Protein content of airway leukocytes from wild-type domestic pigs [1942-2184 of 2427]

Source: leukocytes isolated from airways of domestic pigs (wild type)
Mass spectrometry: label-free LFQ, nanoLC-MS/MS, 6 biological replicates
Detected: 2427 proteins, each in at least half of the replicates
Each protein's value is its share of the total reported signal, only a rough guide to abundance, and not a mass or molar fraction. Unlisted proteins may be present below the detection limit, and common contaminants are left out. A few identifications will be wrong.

Gene name	Accession	Description	Share (ppm)
UBE2Z	XP_020922772.1	ubiquitin-conjugating enzyme E2 Z	20
NUP35	XP_020930409.1	nucleoporin NUP53	20
HCK	XP_020933804.1	tyrosine-protein kinase HCK isoform X2	19
ME3	NP_001231187.1	NADP-dependent malic enzyme, mitochondrial	19
MAOB	Q6PLK3	Amine oxidase [flavin-containing] B	19
FADD	NP_001026967.1	FAS-associated death domain protein	19
CNP	XP_020922651.1	2,3-cyclic-nucleotide 3-phosphodiesterase isoform X2	19
ATXN3	XP_013844665.1	ataxin-3 isoform X1	19
PLIN2	XP_013848978.1	perilipin-2 isoform X3	19
TRA2A	XP_020957941.1	transformer-2 protein homolog alpha isoform X2	19
PSTPIP1	XP_005656334.1	proline-serine-threonine phosphatase-interacting protein 1 isoform X1	19
FAF2	XP_003123708.1	FAS-associated factor 2 isoform X1	19
SAMSN1	XP_020926474.1	SAM domain-containing protein SAMSN-1 isoform X1	19
PPIL3	XP_013839835.1	peptidyl-prolyl cis-trans isomerase-like 3 isoform X1	19
CCDC22	XP_003135131.2	coiled-coil domain-containing protein 22	19
SFXN1	A5A761	Sideroflexin-1	19
LETM1	XP_020956013.1	LETM1 and EF-hand domain-containing protein 1, mitochondrial isoform X2	19
AGO2	NP_001181904.1	protein argonaute-2	19
SF3B4	XP_001926524.1	splicing factor 3B subunit 4	19
PSMB8	NP_999100.2	proteasome subunit beta type-8	19
AGER	XP_013833109.1	advanced glycosylation end product-specific receptor isoform X1	19
AFDN	XP_020941446.1	afadin isoform X5	19
CTNNBL1	NP_001302689.1	beta-catenin-like protein 1	19
MMRN1	XP_005667049.2	multimerin-1	19
SPCS1	B0FWK4	Signal peptidase complex subunit 1	19
DHRS7	NP_001231089.1	dehydrogenase/reductase SDR family member 7	19
GABPA	XP_020927101.1	GA-binding protein alpha chain isoform X2	18
SEC11A	XP_020954563.1	signal peptidase complex catalytic subunit SEC11A	18
PFDN4	NP_001116632.1	prefoldin subunit 4	18
AGR2	XP_005667717.1	anterior gradient protein 2 homolog isoform X1	18
HSD11B1	NP_001335890.1	corticosteroid 11-beta-dehydrogenase isozyme 1 isoform 2	18
ATP2A3	O77696	Sarcoplasmic/endoplasmic reticulum calcium ATPase 3	18
BAG3	XP_020929117.1	BAG family molecular chaperone regulator 3	18
DOCK11	XP_020936143.1	dedicator of cytokinesis protein 11	18
AKAP13	XP_020955571.1	A-kinase anchor protein 13 isoform X2	18
OGT	Q27HV0	UDP-N-acetylglucosamine--peptide N-acetylglucosaminyltransferase 110 kDa subunit	18
FAM3C	XP_003134785.1	protein FAM3C	18
CPPED1	NP_001230510.1	serine/threonine-protein phosphatase CPPED1	18
OSBP	XP_020938654.1	oxysterol-binding protein 1	18
RAB4B	XP_020950067.1	ras-related protein Rab-4B	18
ECM1	XP_020945568.1	extracellular matrix protein 1 isoform X5	18
NDUFS7	XP_005661458.2	NADH dehydrogenase [ubiquinone] iron-sulfur protein 7, mitochondrial isoform X4	18
FCER1G	Q9XSZ6	High affinity immunoglobulin epsilon receptor subunit gamma	18
SNAP29	XP_003133041.1	synaptosomal-associated protein 29	18
COL14A1	XP_020946209.1	collagen alpha-1(XIV) chain isoform X4	18
OPA1	XP_020925725.1	dynamin-like 120 kDa protein, mitochondrial isoform X4	18
ANXA8	XP_020927616.1	annexin A8 isoform X1	18
CCDC12	XP_005669523.1	coiled-coil domain-containing protein 12	18
PSTPIP2	XP_020948192.1	proline-serine-threonine phosphatase-interacting protein 2	18
CLPP	XP_003480866.3	ATP-dependent Clp protease proteolytic subunit, mitochondrial	18
PODXL	XP_003134717.3	podocalyxin	18
KLC1	XP_005653595.2	kinesin light chain 1 isoform X9	18
GSTA4	NP_001230308.1	glutathione S-transferase A4	18
WBP11	XP_003481731.2	WW domain-binding protein 11	18
DYNLT1	NP_001138857.1	dynein light chain Tctex-type 1	18
IK	XP_005661801.1	protein Red	18
C3	P01025	Complement C3	18
CD74	NP_998939.1	CD74 antigen	18
ADSS2	A4Z6H1	Adenylosuccinate synthetase isozyme 2	17
NUDT9	XP_005667074.1	ADP-ribose pyrophosphatase, mitochondrial isoform X2	17
SIPA1	XP_020938509.1	signal-induced proliferation-associated protein 1 isoform X2	17
TSFM	XP_020947557.1	elongation factor Ts, mitochondrial	17
DIS3	XP_003131067.4	exosome complex exonuclease RRP44 isoform X1	17
TRNT1	XP_020924932.1	CCA tRNA nucleotidyltransferase 1, mitochondrial	17
YKT6	NP_001231843.1	synaptobrevin homolog YKT6	17
NUP50	XP_020947054.1	nuclear pore complex protein Nup50 isoform X1	17
PGM3	F1RQM2	Phosphoacetylglucosamine mutase	17
BCL2L15	XP_003125887.2	bcl-2-like protein 15	17
PPM1A	XP_020918007.1	protein phosphatase 1A isoform X1	17
CHMP1A	NP_001230289.1	charged multivesicular body protein 1a	17
FGD3	XP_020943796.1	FYVE, RhoGEF and PH domain-containing protein 3	17
ITGAV	XP_020930347.1	integrin alpha-V isoform X3	17
CCDC47	XP_020922431.1	coiled-coil domain-containing protein 47	17
TIMM9	XP_020958330.1	mitochondrial import inner membrane translocase subunit Tim9	17
GOLGA2	XP_020925160.1	golgin subfamily A member 2 isoform X6	17
TMOD2	XP_001925711.1	tropomodulin-2 isoform X1	17
GK	XP_020935074.1	glycerol kinase isoform X9	17
USP10	XP_020949384.1	ubiquitin carboxyl-terminal hydrolase 10 isoform X2	17
HDGFL2	XP_005661383.1	hepatoma-derived growth factor-related protein 2 isoform X2	17
AFP	Q8MJ76	Alpha-fetoprotein	17
SRSF5	XP_020955066.1	serine/arginine-rich splicing factor 5 isoform X2	17
PPIC	XP_003129089.2	peptidyl-prolyl cis-trans isomerase C	17
PPP1R14B	Q8MIK9	Protein phosphatase 1 regulatory subunit 14B	17
SPAG9	XP_020922853.1	C-Jun-amino-terminal kinase-interacting protein 4 isoform X1	17
CWC15	XP_005667302.1	spliceosome-associated protein CWC15 homolog	17
HMGCL	XP_005656108.2	hydroxymethylglutaryl-CoA lyase, mitochondrial isoform X3	17
NAPG	XP_020951710.1	gamma-soluble NSF attachment protein	17
STT3B	XP_003132136.3	dolichyl-diphosphooligosaccharide--protein glycosyltransferase subunit STT3B	17
SMARCD2	NP_001231181.1	SWI/SNF-related matrix-associated actin-dependent regulator of chromatin subfamily D member 2	17
CMBL	XP_020932217.1	carboxymethylenebutenolidase homolog isoform X1	17
TBL2	XP_020941979.1	transducin beta-like protein 2	17
MIA3	XP_020919796.1	melanoma inhibitory activity protein 3 isoform X5	17
KPNA6	XP_013854562.2	importin subunit alpha-7 isoform X2	17
TLE3	XP_020956372.1	transducin-like enhancer protein 3 isoform X1	16
PCK2	NP_001155225.1	phosphoenolpyruvate carboxykinase	16
SCAMP1	O77735	Secretory carrier-associated membrane protein 1	16
SMCHD1	XP_020951796.1	structural maintenance of chromosomes flexible hinge domain-containing protein 1 isoform X1	16
IDE	XP_020929662.1	insulin-degrading enzyme isoform X4	16
IL1RN	Q29056	Interleukin-1 receptor antagonist protein	16
USP15	XP_003126389.3	ubiquitin carboxyl-terminal hydrolase 15 isoform X2	16
PDGFRB	XP_020940672.1	platelet-derived growth factor receptor beta	16
SMARCA2	XP_020920023.1	probable global transcription activator SNF2L2 isoform X2	16
ARSB	XP_020940137.1	arylsulfatase B isoform X1	16
ADGRE1	XP_020939610.1	adhesion G protein-coupled receptor E1 isoform X1	16
DENR	XP_001928883.1	density-regulated protein	16
NPEPL1	NP_001116620.1	probable aminopeptidase NPEPL1	16
NUP54	XP_003129166.3	nucleoporin p54 isoform X2	16
USP39	XP_013843329.1	U4/U6.U5 tri-snRNP-associated protein 2	16
PDXDC1	XP_020941837.1	pyridoxal-dependent decarboxylase domain-containing protein 1	16
ADISSP	XP_020933043.1	UPF0687 protein C20orf27 homolog isoform X1	16
NUP153	XP_013832907.1	nuclear pore complex protein Nup153 isoform X2	16
FOS	O97930	Protein c-Fos	16
ALDH1A2	XP_020950257.1	retinal dehydrogenase 2 isoform X1	16
USP9X	XP_020935811.1	probable ubiquitin carboxyl-terminal hydrolase FAF-X isoform X4	16
ERAP1	XP_020941055.1	endoplasmic reticulum aminopeptidase 1	16
GBP1	NP_001121945.1	interferon-induced guanylate-binding protein 1	16
DCUN1D1	XP_020925544.1	DCN1-like protein 1 isoform X2	16
CAV2	Q2QLE2	Caveolin-2	16
TIA1	XP_020943059.1	nucleolysin TIA-1 isoform X3	16
AKT2	XP_020948864.1	RAC-beta serine/threonine-protein kinase isoform X3	16
CIAPIN1	XP_020949568.1	anamorsin	16
PLGRKT	NP_001177146.1	plasminogen receptor (KT)	16
CRELD2	XP_003126831.4	cysteine-rich with EGF-like domain protein 2	16
CARM1	XP_020939482.1	histone-arginine methyltransferase CARM1 isoform X3	15
FUCA2	XP_020927993.1	plasma alpha-L-fucosidase isoform X1	15
PLXNB2	XP_020946968.1	plexin-B2 isoform X4	15
CCL14	NP_001243704.1	C-C motif chemokine 14 precursor	15
SEC24A	XP_005655060.1	protein transport protein Sec24A isoform X3	15
ZNF22	XP_003483568.1	zinc finger protein 22	15
POLE3	XP_003122132.1	DNA polymerase epsilon subunit 3	15
SNX27	XP_013852593.1	sorting nexin-27 isoform X3	15
AP3S1	XP_020940315.1	AP-3 complex subunit sigma-1 isoform X4	15
MPC2	XP_003355118.1	mitochondrial pyruvate carrier 2	15
UBQLN2	XP_020935490.1	ubiquilin-2	15
NUP37	XP_020948320.1	nucleoporin Nup37	15
PPL	XP_013851124.1	periplakin isoform X2	15
ASPSCR1	XP_020922036.1	tether containing UBX domain for GLUT4 isoform X2	15
KDM1A	XP_020948859.1	lysine-specific histone demethylase 1A isoform X3	15
S100B	XP_020938149.1	protein S100-B	15
LOC100156248	XP_003353495.1	serpin B8 isoform X1	15
TPRKB	XP_020941263.1	EKC/KEOPS complex subunit TPRKB isoform X2	15
EPDR1	XP_020919237.1	mammalian ependymin-related protein 1	15
GBA1	Q70KH2	Lysosomal acid glucosylceramidase	15
EEF1E1	NP_001230474.1	eukaryotic translation elongation factor 1 epsilon-1	15
YES1	XP_020951813.1	tyrosine-protein kinase Yes	15
DNM1	XP_020925240.1	dynamin-1 isoform X11	15
STXBP5	XP_003480285.1	syntaxin-binding protein 5 isoform X3	15
GNG2	XP_020957559.1	guanine nucleotide-binding protein G(I)/G(S)/G(O) subunit gamma-2	15
CHID1	NP_001230739.1	chitinase domain-containing protein 1 precursor	15
CISD2	XP_013844843.1	CDGSH iron-sulfur domain-containing protein 2	15
NDUFB9	XP_013851951.1	NADH dehydrogenase [ubiquinone] 1 beta subcomplex subunit 9	15
EVL	XP_020953848.1	ena/VASP-like protein isoform X3	15
CELF1	XP_020938775.1	CUGBP Elav-like family member 1 isoform X10	15
RNMT	XP_020951674.1	mRNA cap guanine-N7 methyltransferase	15
LRRN4CL	XP_003353868.2	LRRN4 C-terminal-like protein	15
PPP1CC	NP_001038025.1	serine/threonine-protein phosphatase PP1-gamma catalytic subunit	14
ACAP2	XP_020925743.1	arf-GAP with coiled-coil, ANK repeat and PH domain-containing protein 2 isoform X8	14
PPIH	XP_003128148.2	peptidyl-prolyl cis-trans isomerase H isoform X4	14
GTF2F1	XP_003123159.3	general transcription factor IIF subunit 1	14
FTL	NP_001231060.1	ferritin light chain	14
ADPGK	XP_020954759.1	ADP-dependent glucokinase isoform X2	14
MRC2	XP_020923800.1	C-type mannose receptor 2	14
RASSF2	XP_020933526.1	ras association domain-containing protein 2	14
YLPM1	XP_001924746.3	YLP motif-containing protein 1	14
STAM2	XP_013852807.1	signal transducing adapter molecule 2 isoform X2	14
SLC44A1	XP_020922715.1	choline transporter-like protein 1 isoform X3	14
THUMPD1	NP_001231211.1	THUMP domain-containing protein 1	14
FNTA	XP_020933197.1	protein farnesyltransferase/geranylgeranyltransferase type-1 subunit alpha	14
LMF2	NP_001193308.1	lipase maturation factor 2	14
IWS1	XP_020932089.1	protein IWS1 homolog isoform X8	14
SMARCB1	XP_001929472.1	SWI/SNF-related matrix-associated actin-dependent regulator of chromatin subfamily B member 1 isoform X1	14
BTK	NP_001230505.1	tyrosine-protein kinase BTK	14
NFIA	XP_020953443.1	nuclear factor 1 A-type isoform X5	14
ACP3	XP_020925115.1	prostatic acid phosphatase	14
ALPL	XP_020953345.1	alkaline phosphatase, tissue-nonspecific isozyme isoform X2	14
CTSL	Q28944	Procathepsin L	14
NRAS	Q2MJK3	GTPase NRas	14
ADAM10	O77633	Disintegrin and metalloproteinase domain-containing protein 10	14
LAMB1	XP_003130317.3	laminin subunit beta-1	14
BTF3L4	XP_020952318.1	transcription factor BTF3 homolog 4 isoform X2	14
ZC3HAV1	XP_013846223.2	zinc finger CCCH-type antiviral protein 1 isoform X1	14
DNPH1	XP_001929323.1	2-deoxynucleoside 5-phosphate N-hydrolase 1 isoform X2	14
IPO9	XP_020920179.1	importin-9 isoform X2	14
GNPDA2	XP_003128996.1	glucosamine-6-phosphate isomerase 2 isoform X1	14
APIP	XP_003122918.2	methylthioribulose-1-phosphate dehydratase	14
CAMK2G	XP_005671133.1	calcium/calmodulin-dependent protein kinase type II subunit gamma isoform X1	14
CPT1A	NP_001123277.1	carnitine O-palmitoyltransferase 1, liver isoform	14
DPF2	XP_003122585.1	zinc finger protein ubi-d4 isoform X3	13
PSMB10	NP_001038030.1	proteasome subunit beta type-10	13
FAM151B	XP_020940153.1	protein FAM151B isoform X2	13
SPAG7	NP_001230850.1	sperm-associated antigen 7	13
ARG1	Q95JC8	Arginase-1	13
CTDP1	XP_005660643.2	RNA polymerase II subunit A C-terminal domain phosphatase isoform X1	13
BCAT1	XP_020947869.1	branched-chain-amino-acid aminotransferase, cytosolic isoform X3	13
RAD23A	XP_005652934.1	UV excision repair protein RAD23 homolog A isoform X2	13
PAF1	XP_003359435.1	RNA polymerase II-associated factor 1 homolog isoform X2	13
STAG2	XP_020935891.1	cohesin subunit SA-2 isoform X4	13
RAP1GDS1	XP_020957403.1	rap1 GTPase-GDP dissociation stimulator 1 isoform X5	13
RAB32	Q06AU5	Ras-related protein Rab-32	13
DRG1	XP_001927288.1	developmentally-regulated GTP-binding protein 1	13
DCTN4	NP_001231236.1	dynactin subunit 4	13
SLC25A12	XP_020931181.1	calcium-binding mitochondrial carrier protein Aralar1 isoform X4	13
RGS19	XP_020933323.1	regulator of G-protein signaling 19 isoform X7	13
TIPRL	XP_001928558.1	TIP41-like protein isoform X1	13
ARL1	XP_020946863.1	ADP-ribosylation factor-like protein 1 isoform X1	13
TNS3	XP_020935019.1	tensin-3 isoform X1	13
PRRC1	XP_020940365.1	protein PRRC1	13
LSM4	XP_020939189.1	U6 snRNA-associated Sm-like protein LSm4 isoform X2	13
TAX1BP3	XP_003131896.1	tax1-binding protein 3	13
ARL2	XP_003122597.4	ADP-ribosylation factor-like protein 2 isoform X2	13
HNRNPLL	XP_020943266.1	heterogeneous nuclear ribonucleoprotein L-like isoform X2	13
POLR2G	XP_013849657.1	DNA-directed RNA polymerase II subunit RPB7	13
TGFB1I1	XP_020942048.1	transforming growth factor beta-1-induced transcript 1 protein isoform X1	13
PPP5C	XP_003127282.4	serine/threonine-protein phosphatase 5	13
SACM1L	XP_020924300.1	phosphatidylinositide phosphatase SAC1 isoform X2	12
CNRIP1	XP_003481247.1	CB1 cannabinoid receptor-interacting protein 1	12
SIN3A	XP_020954685.1	paired amphipathic helix protein Sin3a	12
SELENOH	NP_001171877.1	selenoprotein H	12
EXOC4	XP_020934480.1	exocyst complex component 4 isoform X1	12
ECH1	XP_020949269.1	delta(3,5)-Delta(2,4)-dienoyl-CoA isomerase, mitochondrial isoform X2	12
TAOK3	XP_020928713.1	serine/threonine-protein kinase TAO3 isoform X1	12
POLDIP3	XP_020947085.1	polymerase delta-interacting protein 3 isoform X1	12
PRPF4B	XP_020955785.1	serine/threonine-protein kinase PRP4 homolog isoform X2	12
AK4	XP_005656212.1	adenylate kinase 4, mitochondrial isoform X1	12
GON7	P0C8B5	EKC/KEOPS complex subunit GON7	12
SLA-DRA	NP_001107178.1	MHC class II DR-alpha precursor	12
FYB1	XP_003133956.4	FYN-binding protein isoform X4	12
CPSF3	XP_003354974.1	cleavage and polyadenylation specificity factor subunit 3 isoform X1	12
MGMT	XP_001928588.2	methylated-DNA--protein-cysteine methyltransferase isoform X3	12
NDUFC2	NP_001231672.1	NADH dehydrogenase [ubiquinone] 1 subunit C2	12
NUCKS1	XP_005667590.1	nuclear ubiquitous casein and cyclin-dependent kinase substrate 1 isoform X1	12
GTF2F2	NP_001230557.1	general transcription factor IIF subunit 2	12
SAMM50	XP_020947062.1	sorting and assembly machinery component 50 homolog isoform X1	12
SMS	XP_020935312.1	spermine synthase	12
HTATSF1	XP_020935550.1	HIV Tat-specific factor 1	12
CACNA2D1	XP_020957883.1	voltage-dependent calcium channel subunit alpha-2/delta-1 isoform X9	12
RHOC	XP_003125894.1	rho-related GTP-binding protein RhoC isoform X2	12
PARVG	XP_020946730.1	gamma-parvin isoform X3	12
PIN1	NP_001231300.1	peptidyl-prolyl cis-trans isomerase NIMA-interacting 1	12
STIM1	NP_001124446.1	stromal interaction molecule 1 precursor	12
LOC100153094	NP_001302497.1	glutathione S-transferase theta-1	12
EIF2B3	XP_020952417.1	translation initiation factor eIF-2B subunit gamma isoform X2	12
NDUFA12	XP_003126763.1	NADH dehydrogenase [ubiquinone] 1 alpha subcomplex subunit 12	11